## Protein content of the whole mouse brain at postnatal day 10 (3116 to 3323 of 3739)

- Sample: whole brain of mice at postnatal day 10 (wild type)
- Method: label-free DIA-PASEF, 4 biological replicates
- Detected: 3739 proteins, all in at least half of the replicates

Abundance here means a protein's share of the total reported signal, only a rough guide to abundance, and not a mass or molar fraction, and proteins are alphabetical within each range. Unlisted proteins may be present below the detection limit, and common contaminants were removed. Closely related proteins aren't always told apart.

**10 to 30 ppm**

| Gene name | Accession | Description |
| --- | --- | --- |
| Abca5 | Q8K448 | Cholesterol transporter ABCA5 |
| Abcf3 | Q8K268 | ATP-binding cassette sub-family F member 3 |
| Abcg2 | Q7TMS5 | Broad substrate specificity ATP-binding cassette transporter ABCG2 |
| Acsl5 | Q8JZR0 | Long-chain-fatty-acid--CoA ligase 5 |
| Adam10 | O35598 | Disintegrin and metalloproteinase domain-containing protein 10 |
| Adar | Q99MU3 | Double-stranded RNA-specific adenosine deaminase |
| Adcy2 | Q80TL1 | Adenylate cyclase type 2 |
| Adgrb3 | Q80ZF8 | Adhesion G protein-coupled receptor B3 |
| Agap1 | Q8BXK8 | Arf-GAP with GTPase, ANK repeat and PH domain-containing protein 1 |
| Aldh1a2 | Q62148 | Retinal dehydrogenase 2 |
| Amer2 | Q8CCJ4 | APC membrane recruitment protein 2 |
| Ankrd17 | Q99NH0 | Ankyrin repeat domain-containing protein 17 |
| Ankrd28 | Q505D1 | Serine/threonine-protein phosphatase 6 regulatory ankyrin repeat subunit A |
| Aplp2 | Q06335 | Amyloid beta precursor like protein 2 |
| Arfgef2 | A2A5R2 | Brefeldin A-inhibited guanine nucleotide-exchange protein 2 |
| Arhgef12 | Q8R4H2 | Rho guanine nucleotide exchange factor 12 |
| Arhgef33 | Q8BW86 | Rho guanine nucleotide exchange factor 33 |
| Arid1a | A2BH40 | AT-rich interactive domain-containing protein 1A |
| Asic1 | Q6NXK8 | Acid-sensing ion channel 1 |
| Asph | Q8BSY0 | Aspartyl/asparaginyl beta-hydroxylase |
| Astn2 | Q80Z10 | Astrotactin-2 |
| Ate1 | Q9Z2A5 | Arginyl-tRNA--protein transferase 1 |
| Atg9a | Q68FE2 | Autophagy-related protein 9A |
| Baiap3 | Q80TT2 | BAI1-associated protein 3 |
| Bcap31 | Q61335 | B-cell receptor-associated protein 31 |
| Bcas2 | Q9D287 | Pre-mRNA-splicing factor SPF27 |
| C2cd5 | Q7TPS5 | C2 domain-containing protein 5 |
| Camkk1 | Q8VBY2 | Calcium/calmodulin-dependent protein kinase kinase 1 |
| Camlg | P49070 | Guided entry of tail-anchored proteins factor CAMLG |
| Camsap3 | Q80VC9 | Calmodulin-regulated spectrin-associated protein 3 |
| Cbln1 | Q9R171 | Cerebellin-1 |
| Ccdc134 | Q8C7V8 | Coiled-coil domain-containing protein 134 |
| Cfap20 | Q8BTU1 | Cilia- and flagella-associated protein 20 |
| Chchd2 | Q9D1L0 | Coiled-coil-helix-coiled-coil-helix domain-containing protein 2 |
| Chd5 | A2A8L1 | Chromodomain-helicase-DNA-binding protein 5 |
| Chtop | Q9CY57 | Chromatin target of PRMT1 protein |
| Clcn4 | Q61418 | H(+)/Cl(-) exchange transporter 4 |
| Clcn6 | O35454 | H(+)/Cl(-) exchange transporter 6 |
| Clpx | Q9JHS4 | ATP-dependent clpX-like chaperone, mitochondrial |
| Commd5 | Q8R395 | COMM domain-containing protein 5 |
| Comtd1 | Q8BIG7 | Catechol O-methyltransferase domain-containing protein 1 |
| Cops7b | Q8BV13 | COP9 signalosome complex subunit 7b |
| Crabp1 | P62965 | Cellular retinoic acid-binding protein 1 |
| Creg1 | O88668 | Protein CREG1 |
| Ctps2 | P70303 | CTP synthase 2 |
| Cul4a | Q3TCH7 | Cullin-4A |
| Dcc | P70211 | Netrin receptor DCC |
| Dgki | D3YWQ0 | Diacylglycerol kinase iota |
| Dhx29 | Q6PGC1 | ATP-dependent RNA helicase DHX29 |
| Dkc1 | Q9ESX5 | H/ACA ribonucleoprotein complex subunit DKC1 |
| Dmxl1 | Q6PNC0 | DmX-like protein 1 |
| Dnajc10 | Q9DC23 | DnaJ homolog subfamily C member 10 |
| Dus3l | Q91XI1 | tRNA-dihydrouridine(47) synthase [NAD(P)(+)]-like |
| Dynlt1 | P51807 | Dynein light chain Tctex-type 1 |
| Edc3 | Q8K2D3 | Enhancer of mRNA-decapping protein 3 |
| Eif2b4 | Q61749 | Translation initiation factor eIF2B subunit delta |
| Eif6 | O55135 | Eukaryotic translation initiation factor 6 |
| Enah | Q03173 | Protein enabled homolog |
| Enpp5 | Q9EQG7 | Ectonucleotide pyrophosphatase/phosphodiesterase family member 5 |
| Faf1 | P54731 | FAS-associated factor 1 |
| Fam120b | Q6RI63 | Constitutive coactivator of peroxisome proliferator-activated receptor gamma |
| Fdxr | Q61578 | NADPH:adrenodoxin oxidoreductase, mitochondrial |
| Fhip1b | Q3U2I3 | FHF complex subunit HOOK-interacting protein 1B |
| Fip1l1 | Q9D824 | Pre-mRNA 3'-end-processing factor FIP1 |
| Flad1 | Q8R123 | FAD synthase |
| Fmo1 | P50285 | Flavin-containing monooxygenase 1 |
| Folh1 | O35409 | Glutamate carboxypeptidase 2 |
| Fyn | P39688 | Tyrosine-protein kinase Fyn |
| Galnt2 | Q6PB93 | Polypeptide N-acetylgalactosaminyltransferase 2 |
| Glb1 | P23780 | Beta-galactosidase |
| Gnb4 | P29387 | Guanine nucleotide-binding protein subunit beta-4 |
| Gns | Q8BFR4 | N-acetylglucosamine-6-sulfatase |
| Golm2 | Q6P2L7 | Protein GOLM2 |
| Grm1 | P97772 | Metabotropic glutamate receptor 1 |
| Gstm2 | P15626 | Glutathione S-transferase Mu 2 |
| Hectd1 | Q69ZR2 | E3 ubiquitin-protein ligase HECTD1 |
| Hnrnpf | Q9Z2X1 | Heterogeneous nuclear ribonucleoprotein F |
| Hnrnpul1 | Q8VDM6 | Heterogeneous nuclear ribonucleoprotein U-like protein 1 |
| Hpx | Q91X72 | Hemopexin |
| Hspa12b | Q9CZJ2 | Heat shock 70 kDa protein 12B |
| Hspa13 | Q8BM72 | Heat shock 70 kDa protein 13 |
| Ift22 | Q9DAI2 | Intraflagellar transport protein 22 homolog |
| Irf2bpl | Q8K3X4 | Probable E3 ubiquitin-protein ligase IRF2BPL |
| Islr2 | Q5RKR3 | Immunoglobulin superfamily containing leucine-rich repeat protein 2 |
| Isyna1 | Q9JHU9 | Inositol-3-phosphate synthase 1 |
| Itch | Q8C863 | E3 ubiquitin-protein ligase Itchy |
| Itga6 | Q61739 | Integrin alpha-6 |
| Itm2c | Q91VK4 | Integral membrane protein 2C |
| Kcnc1 | P15388 | Voltage-gated potassium channel KCNC1 |
| Kcnip4 | Q6PHZ8 | Kv channel-interacting protein 4 |
| Kdsr | Q6GV12 | 3-ketodihydrosphingosine reductase |
| Kifap3 | P70188 | Kinesin-associated protein 3 |
| Letmd1 | Q924L1 | LETM1 domain-containing protein 1 |
| Luc7l2 | Q7TNC4 | Putative RNA-binding protein Luc7-like 2 |
| Lyplal1 | Q3UFF7 | Lysophospholipase-like protein 1 |
| Macrod2 | Q3UYG8 | ADP-ribose glycohydrolase MACROD2 |
| Magi1 | Q6RHR9 | Membrane-associated guanylate kinase, WW and PDZ domain-containing protein 1 |
| Matn4 | O89029 | Matrilin-4 |
| Mavs | Q8VCF0 | Mitochondrial antiviral-signaling protein |
| Mbd3 | Q9Z2D8 | Methyl-CpG-binding domain protein 3 |
| Mcee | Q9D1I5 | Methylmalonyl-CoA epimerase, mitochondrial |
| Mcf2l | Q64096 | Guanine nucleotide exchange factor DBS |
| Mgrn1 | Q9D074 | E3 ubiquitin-protein ligase MGRN1 |
| Mia2 | Q91ZV0 | Melanoma inhibitory activity protein 2 |
| Mia3 | Q8BI84 | Transport and Golgi organization protein 1 homolog |
| Mrpl24 | Q9CQ06 | Large ribosomal subunit protein uL24m |
| Mrpl44 | Q9CY73 | Large ribosomal subunit protein mL44 |
| Mrpl9 | Q99N94 | Large ribosomal subunit protein bL9m |
| Mrps34 | Q9JIK9 | Small ribosomal subunit protein mS34 |
| Mybbp1a | Q7TPV4 | Myb-binding protein 1A |
| Myo1c | Q9WTI7 | Unconventional myosin-Ic |
| Naa35 | Q6PHQ8 | N-alpha-acetyltransferase 35, NatC auxiliary subunit |
| Nagk | Q9QZ08 | N-acetyl-D-glucosamine kinase |
| Nfib | P97863 | Nuclear factor 1 B-type |
| Nos1 | Q9Z0J4 | Nitric oxide synthase 1 |
| Npl | Q9DCJ9 | N-acetylneuraminate lyase |
| Nptx2 | O70340 | Neuronal pentraxin-2 |
| Nsun2 | Q1HFZ0 | RNA cytosine C(5)-methyltransferase NSUN2 |
| Ntng1 | Q8R4G0 | Netrin-G1 |
| Nup214 | Q80U93 | Nuclear pore complex protein Nup214 |
| Nup54 | Q8BTS4 | Nuclear pore complex protein Nup54 |
| Otud7a | Q8R554 | OTU domain-containing protein 7A |
| Otud7b | B2RUR8 | OTU domain-containing protein 7B |
| P4ha1 | Q60715 | Prolyl 4-hydroxylase subunit alpha-1 |
| Paf1 | Q8K2T8 | RNA polymerase II-associated factor 1 homolog |
| Pam | P97467 | Peptidyl-glycine alpha-amidating monooxygenase |
| Pcna | P17918 | Proliferating cell nuclear antigen |
| Pde12 | Q3TIU4 | 2',5'-phosphodiesterase 12 |
| Pdzd8 | B9EJ80 | PDZ domain-containing protein 8 |
| Pelo | Q80X73 | Protein pelota homolog |
| Phaf1 | Q922R1 | Phagosome assembly factor 1 |
| Pik3r1 | P26450 | Phosphatidylinositol 3-kinase regulatory subunit alpha |
| Plcd1 | Q8R3B1 | 1-phosphatidylinositol 4,5-bisphosphate phosphodiesterase delta-1 |
| Plrg1 | Q922V4 | Pleiotropic regulator 1 |
| Pmm2 | Q9Z2M7 | Phosphomannomutase 2 |
| Pnpla8 | Q8K1N1 | Calcium-independent phospholipase A2-gamma |
| Pnpt1 | Q8K1R3 | Polyribonucleotide nucleotidyltransferase 1, mitochondrial |
| Poglut1 | Q8BYB9 | Protein O-glucosyltransferase 1 |
| Pogz | Q8BZH4 | Pogo transposable element with ZNF domain |
| Polr2b | Q8CFI7 | DNA-directed RNA polymerase II subunit RPB2 |
| Polr2d | Q9D7M8 | DNA-directed RNA polymerase II subunit RPB4 |
| Ppie | Q9QZH3 | Peptidyl-prolyl cis-trans isomerase E |
| Ppih | Q9D868 | Peptidyl-prolyl cis-trans isomerase H |
| Ppil1 | Q9D0W5 | Peptidyl-prolyl cis-trans isomerase-like 1 |
| Ppp1r11 | Q8K1L5 | E3 ubiquitin-protein ligase PPP1R11 |
| Prkra | Q9WTX2 | Interferon-inducible double-stranded RNA-dependent protein kinase activator A |
| Prom1 | O54990 | Prominin-1 |
| Prph | P15331 | Peripherin |
| Prrc2c | Q3TLH4 | Protein PRRC2C |
| Psd | Q5DTT2 | PH and SEC7 domain-containing protein 1 |
| Q9CYI0 | Q9CYI0 | Protein Njmu-R1 |
| Rasgrp1 | Q9Z1S3 | RAS guanyl-releasing protein 1 |
| Rbm22 | Q8BHS3 | Pre-mRNA-splicing factor RBM22 |
| Rbsn | Q80Y56 | Rabenosyn-5 |
| Reps1 | O54916 | RalBP1-associated Eps domain-containing protein 1 |
| Ripor1 | Q68FE6 | Rho family-interacting cell polarization regulator 1 |
| Rnf40 | Q3U319 | E3 ubiquitin-protein ligase BRE1B |
| Robo2 | Q7TPD3 | Roundabout homolog 2 |
| Sar1a | P36536 | Small COPII coat GTPase SAR1A |
| Scfd2 | Q8BTY8 | Sec1 family domain-containing protein 2 |
| Scn1a | A2APX8 | Sodium channel protein type 1 subunit alpha |
| Sdk2 | Q6V4S5 | Protein sidekick-2 |
| Seh1l | Q8R2U0 | Nucleoporin SEH1 |
| Sema4a | Q62178 | Semaphorin-4A |
| Serpinc1 | P32261 | Antithrombin-III |
| Sf3b4 | Q8QZY9 | Splicing factor 3B subunit 4 |
| Shisa6 | Q3UH99 | Protein shisa-6 |
| Slc4a7 | Q8BTY2 | Sodium bicarbonate cotransporter 3 |
| Smap | Q9R0P4 | Small acidic protein |
| Smc3 | Q9CW03 | Structural maintenance of chromosomes protein 3 |
| Smpdl3a | P70158 | Cyclic GMP-AMP phosphodiesterase SMPDL3A |
| Snw1 | Q9CSN1 | SNW domain-containing protein 1 |
| Snx16 | Q8C080 | Sorting nexin-16 |
| Spast | Q9QYY8 | Spastin |
| Specc1 | Q5SXY1 | Cytospin-B |
| Srp9 | P49962 | Signal recognition particle 9 kDa protein |
| Srrt | Q99MR6 | Serrate RNA effector molecule homolog |
| Stat5b | P42232 | Signal transducer and activator of transcription 5B |
| Stau1 | Q9Z108 | Double-stranded RNA-binding protein Staufen homolog 1 |
| Stmn3 | O70166 | Stathmin-3 |
| Suox | Q8R086 | Sulfite oxidase, mitochondrial |
| Supv3l1 | Q80YD1 | ATP-dependent RNA helicase SUPV3L1, mitochondrial |
| Syap1 | Q9D5V6 | Synapse-associated protein 1 |
| Tanc2 | A2A690 | Protein TANC2 |
| Tango2 | P54797 | Transport and Golgi organization 2 homolog |
| Tars2 | Q3UQ84 | Threonine--tRNA ligase, mitochondrial |
| Tcea1 | P10711 | Transcription elongation factor A protein 1 |
| Tcof1 | O08784 | Treacle protein |
| Tgfbrap1 | Q3UR70 | Transforming growth factor-beta receptor-associated protein 1 |
| Tkfc | Q8VC30 | Triokinase/FMN cyclase |
| Tnks1bp1 | P58871 | 182 kDa tankyrase-1-binding protein |
| Tnpo1 | Q8BFY9 | Transportin-1 |
| Tpd52l1 | O54818 | Tumor protein D53 |
| Ttc19 | Q8CC21 | Tetratricopeptide repeat protein 19, mitochondrial |
| Ttc3 | O88196 | E3 ubiquitin-protein ligase TTC3 |
| Ube2g1 | P62254 | Ubiquitin-conjugating enzyme E2 G1 |
| Usp24 | B1AY13 | Ubiquitin carboxyl-terminal hydrolase 24 |
| Vipas39 | Q8BGQ1 | Spermatogenesis-defective protein 39 homolog |
| Vps35l | Q8BWQ6 | VPS35 endosomal protein-sorting factor-like |
| Vps37b | Q8R0J7 | Vacuolar protein sorting-associated protein 37B |
| Wasf3 | Q8VHI6 | Actin-binding protein WASF3 |
| Wdfy3 | Q6VNB8 | WD repeat and FYVE domain-containing protein 3 |
| Wdr91 | Q7TMQ7 | WD repeat-containing protein 91 |
| Wnk1 | P83741 | Serine/threonine-protein kinase WNK1 |
| Zfyve1 | Q810J8 | Zinc finger FYVE domain-containing protein 1 |
| Znf326 | O88291 | DBIRD complex subunit ZNF326 |
| Zyg11b | Q3UFS0 | Protein zyg-11 homolog B |
| Zyx | Q62523 | Zyxin |